## Whole-cell proteome of human PC3 prostate cancer cells expressing GFP (rows 1–324 of 4547)

PC3 is a prostate cancer cell line derived from a bone metastasis. It lacks androgen receptor and has a mesenchymal-like, highly invasive character. Cells stably expressing GFP alone, used as controls for podocalyxin overexpression, were grown in SILAC medium with dialysed serum. Their total protein was digested by filter-aided sample preparation, fractionated by strong anion exchange and analysed by mass spectrometry.

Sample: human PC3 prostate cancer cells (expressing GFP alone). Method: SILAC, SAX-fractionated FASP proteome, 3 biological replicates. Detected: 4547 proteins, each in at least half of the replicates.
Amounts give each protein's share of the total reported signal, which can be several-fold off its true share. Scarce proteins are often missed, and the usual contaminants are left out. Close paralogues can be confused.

| Symbol | Accession | Name | Amount (ppm) |
| --- | --- | --- | --- |
| VIM | P08670 | Vimentin | 18000 |
| ANXA2/ANXA2P2 | P07355 | Annexin A2 | 11000 |
| FLNA | P21333 | Filamin-A | 10000 |
| FLNB | O75369 | Filamin-B | 9800 |
| GAPDH | P04406 | Glyceraldehyde-3-phosphate dehydrogenase | 9500 |
| VCL | P18206 | Vinculin | 9300 |
| AHNAK | Q09666 | Neuroblast differentiation-associated protein AHNAK | 9300 |
| H4C1 | P62805 | Histone H4 | 9200 |
| EEF1A1/EEF1A1P5 | P68104 | Elongation factor 1-alpha 1 | 8400 |
| HSPD1 | P10809 | 60 kDa heat shock protein, mitochondrial | 8000 |
| EEF2 | P13639 | Elongation factor 2 | 7700 |
| PGK1 | P00558 | Phosphoglycerate kinase 1 | 7300 |
| ALDOA | P04075 | Fructose-bisphosphate aldolase A | 7300 |
| YWHAZ | P63104 | 14-3-3 protein zeta/delta | 6900 |
| ACTN1 | P12814 | Alpha-actinin-1 | 6500 |
| CLTC | Q00610 | Clathrin heavy chain 1 | 6300 |
| NPM1 | P06748 | Nucleophosmin | 6200 |
| MYH9 | P35579 | Myosin-9 | 6200 |
| PFN1 | P07737 | Profilin-1 | 6200 |
| ANXA5 | P08758 | Annexin A5 | 6000 |
| HSP90AB1 | P08238 | Heat shock protein HSP 90-beta | 6000 |
| S100A6 | P06703 | Protein S100-A6 | 6000 |
| FASN | P49327 | Fatty acid synthase | 5900 |
| TPI1 | P60174 | Triosephosphate isomerase | 5900 |
| PRDX6 | P30041 | Peroxiredoxin-6 | 5600 |
| H2AC18/H2AC11/H2AJ/… | Q6FI13 | Histone H2A type 2-A | 5500 |
| HSP90B1 | P14625 | Endoplasmin | 5100 |
| HNRNPM | P52272 | Heterogeneous nuclear ribonucleoprotein M | 4800 |
| DYNC1H1 | Q14204 | Cytoplasmic dynein 1 heavy chain 1 | 4800 |
| LDHA | P00338 | L-lactate dehydrogenase A chain | 4800 |
| HSP90AA1 | P07900 | Heat shock protein HSP 90-alpha | 4800 |
| ATP5F1B | P06576 | ATP synthase F(1) complex subunit beta, mitochondrial | 4600 |
| HNRNPA2B1 | P22626 | Heterogeneous nuclear ribonucleoproteins A2/B1 | 4600 |
| H3C1/H3-3A/H3C15/… | P68431 | Histone H3.1 | 4400 |
| HSPA5 | P11021 | Endoplasmic reticulum chaperone BiP | 4300 |
| PRDX1 | Q06830 | Peroxiredoxin-1 | 4300 |
| RAN | P62826 | GTP-binding nuclear protein Ran | 3900 |
| KRT8 | P05787 | Keratin, type II cytoskeletal 8 | 3800 |
| KPNB1 | Q14974 | Importin subunit beta-1 | 3800 |
| TUBB | P07437 | Tubulin beta chain | 3700 |
| NCL | P19338 | Nucleolin | 3700 |
| NPEPPS | P55786 | Puromycin-sensitive aminopeptidase | 3700 |
| HSPA9 | P38646 | Stress-70 protein, mitochondrial | 3600 |
| PRDX2 | P32119 | Peroxiredoxin-2 | 3600 |
| TAGLN2 | P37802 | Transgelin-2 | 3500 |
| MTHFD1 | P11586 | C-1-tetrahydrofolate synthase, cytoplasmic | 3500 |
| CALR | P27797 | Calreticulin | 3400 |
| PPIA | P62937 | Peptidyl-prolyl cis-trans isomerase A | 3300 |
| LGALS1 | P09382 | Galectin-1 | 3200 |
| TKT | P29401 | Transketolase | 3200 |
| P4HB | P07237 | Protein disulfide-isomerase | 3200 |
| ALDH1A3 | P47895 | Retinaldehyde dehydrogenase 3 | 3200 |
| ACTN4 | O43707 | Alpha-actinin-4 | 3200 |
| MSN | P26038 | Moesin | 3200 |
| UBA1 | P22314 | Ubiquitin-like modifier-activating enzyme 1 | 3100 |
| PGAM1 | P18669 | Phosphoglycerate mutase 1 | 3000 |
| MDH2 | P40926 | Malate dehydrogenase, mitochondrial | 3000 |
| CCT8 | P50990 | T-complex protein 1 subunit theta | 3000 |
| KRT19 | P08727 | Keratin, type I cytoskeletal 19 | 3000 |
| ATP5F1A | P25705 | ATP synthase F(1) complex subunit alpha, mitochondrial | 3000 |
| ENO1 | P06733 | Alpha-enolase | 2900 |
| VDAC2 | P45880 | Non-selective voltage-gated ion channel VDAC2 | 2900 |
| HSPA8 | P11142 | Heat shock cognate 71 kDa protein | 2700 |
| FSCN1 | Q16658 | Fascin | 2700 |
| PYGL | P06737 | Glycogen phosphorylase, liver form | 2600 |
| HNRNPK | P61978 | Heterogeneous nuclear ribonucleoprotein K | 2600 |
| CFL1 | P23528 | Cofilin-1 | 2500 |
| MYOF | Q9NZM1 | Myoferlin | 2500 |
| VCP | P55072 | Transitional endoplasmic reticulum ATPase | 2500 |
| PDIA3 | P30101 | Protein disulfide-isomerase A3 | 2500 |
| CCT2 | P78371 | T-complex protein 1 subunit beta | 2400 |
| YWHAE | P62258 | 14-3-3 protein epsilon | 2400 |
| CSE1L | P55060 | Exportin-2 | 2400 |
| LDHB | P07195 | L-lactate dehydrogenase B chain | 2400 |
| STIP1 | P31948 | Stress-induced-phosphoprotein 1 | 2400 |
| RPL4 | P36578 | Large ribosomal subunit protein uL4 | 2400 |
| EEF1G | P26641 | Elongation factor 1-gamma | 2300 |
| HNRNPU | Q00839 | Heterogeneous nuclear ribonucleoprotein U | 2300 |
| KRT18 | P05783 | Keratin, type I cytoskeletal 18 | 2300 |
| TFRC | P02786 | Transferrin receptor protein 1 | 2300 |
| RPLP1 | P05386 | Large ribosomal subunit protein P1 | 2300 |
| RPS3 | P23396 | Small ribosomal subunit protein uS3 | 2200 |
| CCT3 | P49368 | T-complex protein 1 subunit gamma | 2200 |
| CALM1 | E7EMB3 | Calmodulin | 2200 |
| PYGB | P11216 | Glycogen phosphorylase, brain form | 2200 |
| CCT5 | P48643 | T-complex protein 1 subunit epsilon | 2200 |
| FH | P07954 | Fumarate hydratase, mitochondrial | 2100 |
| AHCY | P23526 | Adenosylhomocysteinase | 2100 |
| IPO5 | O00410 | Importin-5 | 2100 |
| CCT6A | P40227 | T-complex protein 1 subunit zeta | 2000 |
| PRKCSH | P14314 | Glucosidase 2 subunit beta | 2000 |
| RPLP0/RPLP0P6 | P05388 | Large ribosomal subunit protein uL10 | 2000 |
| RPL6 | Q02878 | Large ribosomal subunit protein eL6 | 2000 |
| PKM | P14618 | Pyruvate kinase PKM | 2000 |
| YWHAQ | P27348 | 14-3-3 protein theta | 2000 |
| RPS2 | P15880 | Small ribosomal subunit protein uS5 | 2000 |
| ANXA7 | P20073 | Annexin A7 | 2000 |
| SPTBN1 | Q01082 | Spectrin beta chain, non-erythrocytic 1 | 1900 |
| CANX | P27824 | Calnexin | 1900 |
| TXNRD1 | Q16881 | Thioredoxin reductase 1, cytoplasmic | 1900 |
| GANAB | Q14697 | Neutral alpha-glucosidase AB | 1900 |
| RPS5 | P46782 | Small ribosomal subunit protein uS7 | 1900 |
| HNRNPC | P07910 | Heterogeneous nuclear ribonucleoproteins C1/C2 | 1900 |
| PEBP1 | P30086 | Phosphatidylethanolamine-binding protein 1 | 1900 |
| RPS9 | P46781 | Small ribosomal subunit protein uS4 | 1900 |
| PRKDC | P78527 | DNA-dependent protein kinase catalytic subunit | 1900 |
| CCT4 | P50991 | T-complex protein 1 subunit delta | 1900 |
| PPA1 | Q15181 | Inorganic pyrophosphatase | 1800 |
| HSPA4 | P34932 | Heat shock 70 kDa protein 4 | 1800 |
| G6PD | P11413 | Glucose-6-phosphate 1-dehydrogenase | 1800 |
| MDH1 | P40925 | Malate dehydrogenase, cytoplasmic | 1800 |
| RPSA | P08865 | Small ribosomal subunit protein uS2 | 1800 |
| RPL3 | P39023 | Large ribosomal subunit protein uL3 | 1800 |
| LRRC59 | Q96AG4 | Leucine-rich repeat-containing protein 59 | 1800 |
| RPL7 | P18124 | Large ribosomal subunit protein uL30 | 1800 |
| CLIC1 | O00299 | Chloride intracellular channel protein 1 | 1800 |
| HNRNPA1/HNRNPA1L2 | P09651 | Heterogeneous nuclear ribonucleoprotein A1 | 1700 |
| SND1 | Q7KZF4 | Staphylococcal nuclease domain-containing protein 1 | 1700 |
| SFN | P31947 | 14-3-3 protein sigma | 1700 |
| PLS3 | P13797 | Plastin-3 | 1700 |
| FLNC | Q14315 | Filamin-C | 1700 |
| RPL5 | P46777 | Large ribosomal subunit protein uL18 | 1700 |
| RPL15 | P61313 | Large ribosomal subunit protein eL15 | 1700 |
| XRCC6 | P12956 | X-ray repair cross-complementing protein 6 | 1700 |
| PCNA | P12004 | Proliferating cell nuclear antigen | 1600 |
| PDIA4 | P13667 | Protein disulfide-isomerase A4 | 1600 |
| EPRS1 | P07814 | Bifunctional glutamate/proline--tRNA ligase | 1600 |
| GSTP1 | P09211 | Glutathione S-transferase P | 1600 |
| TCP1 | P17987 | T-complex protein 1 subunit alpha | 1600 |
| LRPPRC | P42704 | Leucine-rich PPR motif-containing protein, mitochondrial | 1600 |
| RPS3A | P61247 | Small ribosomal subunit protein eS1 | 1600 |
| TRIM28 | Q13263 | Transcription intermediary factor 1-beta | 1600 |
| TLN1 | Q9Y490 | Talin-1 | 1600 |
| HSPE1 | P61604 | 10 kDa heat shock protein, mitochondrial | 1500 |
| CSTB | P04080 | Cystatin-B | 1500 |
| ANXA11 | P50995 | Annexin A11 | 1500 |
| GCN1 | Q92616 | Stalled ribosome sensor GCN1 | 1500 |
| MATR3 | P43243 | Matrin-3 | 1500 |
| PARP1 | P09874 | Poly [ADP-ribose] polymerase 1 | 1500 |
| RPS16 | P62249 | Small ribosomal subunit protein uS9 | 1500 |
| COPA | P53621 | Coatomer subunit alpha | 1500 |
| VDAC1 | P21796 | Non-selective voltage-gated ion channel VDAC1 | 1400 |
| RPN1 | P04843 | Dolichyl-diphosphooligosaccharide--protein glycosyltransferase subunit 1 | 1400 |
| RPL8 | P62917 | Large ribosomal subunit protein uL2 | 1400 |
| MYL6 | P60660 | Myosin light polypeptide 6 | 1400 |
| RPS4X | P62701 | Small ribosomal subunit protein eS4, X isoform | 1400 |
| SLC25A3 | Q00325 | Solute carrier family 25 member 3 | 1400 |
| FABP5 | Q01469 | Fatty acid-binding protein 5 | 1400 |
| RPL18 | Q07020 | Large ribosomal subunit protein eL18 | 1400 |
| NONO | Q15233 | Non-POU domain-containing octamer-binding protein | 1400 |
| SFPQ | P23246 | Splicing factor, proline- and glutamine-rich | 1400 |
| HK1 | P19367 | Hexokinase-1 | 1400 |
| PPP2R1A | P30153 | Serine/threonine-protein phosphatase 2A 65 kDa regulatory subunit A alpha isoform | 1400 |
| RPS12 | P25398 | Small ribosomal subunit protein eS12 | 1400 |
| EIF5A/EIF5AL1/EIF5A2 | P63241 | Eukaryotic translation initiation factor 5A-1 | 1400 |
| RACK1 | P63244 | Small ribosomal subunit protein RACK1 | 1400 |
| ZYX | Q15942 | Zyxin | 1400 |
| ILF3 | Q12906 | Interleukin enhancer-binding factor 3 | 1400 |
| KTN1 | Q86UP2 | Kinectin | 1400 |
| GPI | P06744 | Glucose-6-phosphate isomerase | 1400 |
| COTL1 | Q14019 | Coactosin-like protein | 1400 |
| TMSB4X | P62328 | Thymosin beta-4 | 1400 |
| CAP1 | Q01518 | Adenylyl cyclase-associated protein 1 | 1300 |
| PDIA6 | Q15084 | Protein disulfide-isomerase A6 | 1300 |
| MAP4 | P27816 | Microtubule-associated protein 4 | 1300 |
| PTBP1 | P26599 | Polypyrimidine tract-binding protein 1 | 1300 |
| PPIB | P23284 | Peptidyl-prolyl cis-trans isomerase B | 1300 |
| ITGB1 | P05556 | Integrin beta-1 | 1300 |
| TUFM | P49411 | Elongation factor Tu, mitochondrial | 1300 |
| WDR1 | O75083 | WD repeat-containing protein 1 | 1300 |
| EIF4A1 | P60842 | Eukaryotic initiation factor 4A-I | 1300 |
| SEC24C | P53992 | Protein transport protein Sec24C | 1300 |
| IMPDH2 | P12268 | Inosine-5'-monophosphate dehydrogenase 2 | 1300 |
| PGD | P52209 | 6-phosphogluconate dehydrogenase, decarboxylating | 1300 |
| DHX9 | Q08211 | ATP-dependent RNA helicase A | 1300 |
| ESYT1 | Q9BSJ8 | Extended synaptotagmin-1 | 1300 |
| OLA1 | Q9NTK5 | Obg-like ATPase 1 | 1300 |
| LMNB1 | P20700 | Lamin-B1 | 1200 |
| PAICS | P22234 | Bifunctional phosphoribosylaminoimidazole carboxylase/phosphoribosylaminoimidazole succinocarboxamide synthetase | 1200 |
| PARK7 | Q99497 | Parkinson disease protein 7 | 1200 |
| RPS18 | P62269 | Small ribosomal subunit protein uS13 | 1200 |
| HADHA | P40939 | Trifunctional enzyme subunit alpha, mitochondrial | 1200 |
| ERO1A | Q96HE7 | ERO1-like protein alpha | 1200 |
| PSMC3 | P17980 | 26S proteasome regulatory subunit 6A | 1200 |
| GOT2 | P00505 | Aspartate aminotransferase, mitochondrial | 1200 |
| AHSA1 | O95433 | Activator of 90 kDa heat shock protein ATPase homolog 1 | 1200 |
| TPT1 | P13693 | Translationally-controlled tumor protein | 1200 |
| RPL7A | P62424 | Large ribosomal subunit protein eL8 | 1200 |
| S100A11 | P31949 | Protein S100-A11 | 1200 |
| EIF2S3/EIF2S3B | P41091 | Eukaryotic translation initiation factor 2 subunit 3 | 1200 |
| EIF2S1 | P05198 | Eukaryotic translation initiation factor 2 subunit 1 | 1200 |
| PRDX5 | P30044 | Peroxiredoxin-5, mitochondrial | 1200 |
| CKAP4 | Q07065 | Cytoskeleton-associated protein 4 | 1100 |
| HSPH1 | Q92598 | Heat shock protein 105 kDa | 1100 |
| DDX5 | P17844 | Probable ATP-dependent RNA helicase DDX5 | 1100 |
| RPS10/RPS10P5 | P46783 | Small ribosomal subunit protein eS10 | 1100 |
| H2BC13/H2BC15/H2BC9/… | Q99880 | Histone H2B type 1-L | 1100 |
| PSMA6 | P60900 | Proteasome subunit alpha type-6 | 1100 |
| IQGAP1 | P46940 | Ras GTPase-activating-like protein IQGAP1 | 1100 |
| RPL10A | P62906 | Large ribosomal subunit protein uL1 | 1100 |
| PSMA5 | P28066 | Proteasome subunit alpha type-5 | 1100 |
| RPLP2 | P05387 | Large ribosomal subunit protein P2 | 1100 |
| RPS11 | P62280 | Small ribosomal subunit protein uS17 | 1100 |
| RPS19 | P39019 | Small ribosomal subunit protein eS19 | 1100 |
| ACLY | P53396 | ATP-citrate synthase | 1100 |
| EPHX1 | P07099 | Epoxide hydrolase 1 | 1100 |
| RPS8 | P62241 | Small ribosomal subunit protein eS8 | 1100 |
| HYOU1 | Q9Y4L1 | Hypoxia up-regulated protein 1 | 1100 |
| GDI2 | P50395 | Rab GDP dissociation inhibitor beta | 1100 |
| CAPN2 | P17655 | Calpain-2 catalytic subunit | 1100 |
| HNRNPA0 | Q13151 | Heterogeneous nuclear ribonucleoprotein A0 | 1100 |
| ILF2 | Q12905 | Interleukin enhancer-binding factor 2 | 1100 |
| GARS1 | P41250 | Glycine--tRNA ligase | 1100 |
| DDX3X/DDX3Y | O00571 | ATP-dependent RNA helicase DDX3X | 1100 |
| LONP1 | P36776 | Lon protease homolog, mitochondrial | 1000 |
| KHSRP | Q92945 | Far upstream element-binding protein 2 | 1000 |
| TARS1 | P26639 | Threonine--tRNA ligase 1, cytoplasmic | 1000 |
| RNH1 | P13489 | Ribonuclease inhibitor | 1000 |
| ANXA1 | P04083 | Annexin A1 | 1000 |
| SH3BGRL3 | Q9H299 | SH3 domain-binding glutamic acid-rich-like protein 3 | 1000 |
| EIF3B | P55884 | Eukaryotic translation initiation factor 3 subunit B | 1000 |
| RPL19 | P84098 | Large ribosomal subunit protein eL19 | 1000 |
| SHMT2 | P34897 | Serine hydroxymethyltransferase, mitochondrial | 1000 |
| PSMD2 | Q13200 | 26S proteasome non-ATPase regulatory subunit 2 | 1000 |
| CAD | P27708 | Multifunctional protein CAD | 980 |
| RPL18A | Q02543 | Large ribosomal subunit protein eL20 | 980 |
| HSPB1 | P04792 | Heat shock protein beta-1 | 970 |
| RARS1 | P54136 | Arginine--tRNA ligase, cytoplasmic | 970 |
| HSPA1A | P08107 | Heat shock 70 kDa protein 1A/1B | 970 |
| CAPNS1 | P04632 | Calpain small subunit 1 | 970 |
| HINT1 | P49773 | Adenosine 5'-monophosphoramidase HINT1 | 970 |
| UGDH | O60701 | UDP-glucose 6-dehydrogenase | 970 |
| RPL23A | P62750 | Large ribosomal subunit protein uL23 | 960 |
| PGM1 | P36871 | Phosphoglucomutase-1 | 960 |
| ISG15 | P05161 | Ubiquitin-like protein ISG15 | 950 |
| BCAP31 | P51572 | B-cell receptor-associated protein 31 | 950 |
| PTMA | P06454 | Prothymosin alpha | 950 |
| HMGB1/HMGB1P1 | P09429 | High mobility group protein B1 | 940 |
| RPL12 | P30050 | Large ribosomal subunit protein uL11 | 940 |
| CAND1 | Q86VP6 | Cullin-associated NEDD8-dissociated protein 1 | 930 |
| ATP2A2 | P16615 | Sarcoplasmic/endoplasmic reticulum calcium ATPase 2 | 930 |
| ACTR3 | P61158 | Actin-related protein 3 | 930 |
| NES | P48681 | Nestin | 930 |
| CDC37 | Q16543 | Hsp90 co-chaperone Cdc37 | 920 |
| RPL13 | P26373 | Large ribosomal subunit protein eL13 | 920 |
| PHGDH | O43175 | D-3-phosphoglycerate dehydrogenase | 920 |
| RPN2 | P04844 | Dolichyl-diphosphooligosaccharide--protein glycosyltransferase subunit 2 | 910 |
| LASP1 | Q14847 | LIM and SH3 domain protein 1 | 910 |
| ATIC | P31939 | Bifunctional purine biosynthesis protein ATIC | 910 |
| FKBP3 | Q00688 | Peptidyl-prolyl cis-trans isomerase FKBP3 | 910 |
| PHB2 | Q99623 | Prohibitin-2 | 900 |
| PA2G4 | Q9UQ80 | Proliferation-associated protein 2G4 | 900 |
| YWHAB | P31946 | 14-3-3 protein beta/alpha | 900 |
| DHX15 | O43143 | ATP-dependent RNA helicase DHX15 | 890 |
| QARS1 | P47897 | Glutamine--tRNA ligase | 890 |
| SEPTIN9 | Q9UHD8 | Septin-9 | 890 |
| TALDO1 | P37837 | Transaldolase | 880 |
| VARS1 | P26640 | Valine--tRNA ligase | 870 |
| RPL27A | P46776 | Large ribosomal subunit protein uL15 | 870 |
| FKBP4 | Q02790 | Peptidyl-prolyl cis-trans isomerase FKBP4 | 870 |
| ARPC2 | O15144 | Actin-related protein 2/3 complex subunit 2 | 870 |
| SERBP1 | Q8NC51 | SERPINE1 mRNA-binding protein 1 | 860 |
| UBE2L3 | P68036 | Ubiquitin-conjugating enzyme E2 L3 | 850 |
| RPS7 | P62081 | Small ribosomal subunit protein eS7 | 840 |
| EEF1B2 | P24534 | Elongation factor 1-beta | 840 |
| PCBP1 | Q15365 | Poly(rC)-binding protein 1 | 840 |
| DECR1 | Q16698 | 2,4-dienoyl-CoA reductase [(3E)-enoyl-CoA-producing], mitochondrial | 840 |
| DDX1 | Q92499 | ATP-dependent RNA helicase DDX1 | 830 |
| PABPC1/PABPC3 | P11940 | Polyadenylate-binding protein 1 | 830 |
| PLIN3 | O60664 | Perilipin-3 | 830 |
| NUDC | Q9Y266 | Nuclear migration protein nudC | 820 |
| RPL13A | P40429 | Large ribosomal subunit protein uL13 | 820 |
| ATP1A1 | P05023 | Sodium/potassium-transporting ATPase subunit alpha-1 | 820 |
| TXN | P10599 | Thioredoxin | 820 |
| RPL23 | P62829 | Large ribosomal subunit protein uL14 | 820 |
| PXN | P49023 | Paxillin | 810 |
| EIF3A | Q14152 | Eukaryotic translation initiation factor 3 subunit A | 810 |
| SRP9 | P49458 | Signal recognition particle 9 kDa protein | 810 |
| RPL10/RPL10L | P27635 | Large ribosomal subunit protein uL16 | 810 |
| PRMT1 | Q99873 | Protein arginine N-methyltransferase 1 | 800 |
| CD59 | P13987 | CD59 glycoprotein | 800 |
| RPS20 | P60866 | Small ribosomal subunit protein uS10 | 800 |
| RAB7A | P51149 | Ras-related protein Rab-7a | 790 |
| PSMC6 | P62333 | 26S proteasome regulatory subunit 10B | 790 |
| SERPINB5 | P36952 | Serpin B5 | 790 |
| GART | P22102 | Trifunctional purine biosynthetic protein adenosine-3 | 790 |
| RPS25 | P62851 | Small ribosomal subunit protein eS25 | 780 |
| SLC25A5 | P05141 | ADP/ATP translocase 2 | 780 |
| SNRPD2 | P62316 | Small nuclear ribonucleoprotein Sm D2 | 780 |
| DDB1 | Q16531 | DNA damage-binding protein 1 | 770 |
| IPO7 | O95373 | Importin-7 | 770 |
| PDHB | P11177 | Pyruvate dehydrogenase E1 component subunit beta, mitochondrial | 760 |
| HNRNPH3 | P31942 | Heterogeneous nuclear ribonucleoprotein H3 | 760 |
| COPB2 | P35606 | Coatomer subunit beta' | 760 |
| RPL30 | P62888 | Large ribosomal subunit protein eL30 | 750 |
| RPS13 | P62277 | Small ribosomal subunit protein uS15 | 750 |
| CPNE3 | O75131 | Copine-3 | 750 |
| CS | O75390 | Citrate synthase, mitochondrial | 750 |
| CCT7 | Q99832 | T-complex protein 1 subunit eta | 750 |
| DBI | P07108 | Acyl-CoA-binding protein | 740 |
| SRSF1 | Q07955 | Serine/arginine-rich splicing factor 1 | 740 |
| EZR | P15311 | Ezrin | 730 |
| ATP5PO | P48047 | ATP synthase peripheral stalk subunit OSCP, mitochondrial | 730 |
| PDLIM1 | O00151 | PDZ and LIM domain protein 1 | 710 |
| LCP1 | P13796 | Plastin-2 | 710 |
| RPL11 | P62913 | Large ribosomal subunit protein uL5 | 710 |
| NSF | P46459 | Vesicle-fusing ATPase | 710 |
| RPL9 | P32969 | Large ribosomal subunit protein uL6 | 700 |
| APEX1 | P27695 | DNA repair nuclease/redox regulator APEX1 | 700 |
| S100A10 | P60903 | Protein S100-A10 | 690 |
| RAB10 | P61026 | Ras-related protein Rab-10 | 690 |
| ARF4 | P18085 | ADP-ribosylation factor 4 | 690 |
| SOD1 | P00441 | Superoxide dismutase [Cu-Zn] | 690 |
| HNRNPF | P52597 | Heterogeneous nuclear ribonucleoprotein F | 690 |
| LTA4H | P09960 | Leukotriene A-4 hydrolase | 690 |
| XRCC5 | P13010 | X-ray repair cross-complementing protein 5 | 690 |
| ALDH7A1 | P49419 | Alpha-aminoadipic semialdehyde dehydrogenase | 690 |
| GLO1 | Q04760 | Lactoylglutathione lyase | 680 |
| CUL2 | Q13617 | Cullin-2 | 680 |
| RPS6 | P62753 | Small ribosomal subunit protein eS6 | 670 |
| IDH1 | O75874 | Isocitrate dehydrogenase [NADP] cytoplasmic | 670 |
| PSMA4 | P25789 | Proteasome subunit alpha type-4 | 670 |
| PSMA7 | O14818 | Proteasome subunit alpha type-7 | 670 |
| TRIM25 | Q14258 | E3 ubiquitin/ISG15 ligase TRIM25 | 660 |

Vimentin is the most abundant protein detected, consistent with the mesenchymal-like phenotype of PC3. Filamins, vinculin, annexins and AHNAK sit near the top alongside glycolytic enzymes such as GAPDH, PGK1, aldolase A and triosephosphate isomerase. Keratin 8 is also among the abundant proteins, reflecting the epithelial origin of the line.